**TG 16:0_18:0_21:1**

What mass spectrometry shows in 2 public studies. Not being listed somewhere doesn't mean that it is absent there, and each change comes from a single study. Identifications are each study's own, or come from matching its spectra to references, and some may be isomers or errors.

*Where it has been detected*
  HCT116 spheroids (Homo sapiens) | 1 study
  HT-29 spheroids (Homo sapiens) | 1 study
  CD8+ T cells (Mus musculus) | 1 study

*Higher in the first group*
  activated OT-I CD8+ T cells from mice expanded in culture | phosphoethanolamine (1 day) vs control medium | 1.6-fold (n=5)
  activated OT-I CD8+ T cells from mice expanded in culture | phosphoethanolamine (3 days) vs control medium | 1.6-fold (n=5)
  activated OT-I CD8+ T cells from mice expanded in culture | phosphoethanolamine (5 days) vs control medium | 2-fold (n=5)